**Metabolites identified in purple leaf lettuce (Lactuca sativa) leaves by LC-MS/MS**

Purple leaf lettuce leaves were extracted with ethanol. The extract was analysed by reversed-phase liquid chromatography with tandem mass spectrometry in positive ion mode. Compounds were named by matching their fragment spectra to reference libraries, so the list covers only a small, library-matched subset of the leaf's metabolites.

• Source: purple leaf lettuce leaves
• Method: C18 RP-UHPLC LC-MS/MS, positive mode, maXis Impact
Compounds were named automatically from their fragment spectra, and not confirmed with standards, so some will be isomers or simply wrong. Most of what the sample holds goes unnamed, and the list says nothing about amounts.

• Chicoric acid
• Chlorogenic acid
• Phenylalanine
• Tryptophan
• Tyrosine

Chicoric acid and chlorogenic acid are both caffeic acid esters, and lettuce is a well-known rich source of them. The remaining identifications are aromatic amino acids found in most plant tissues.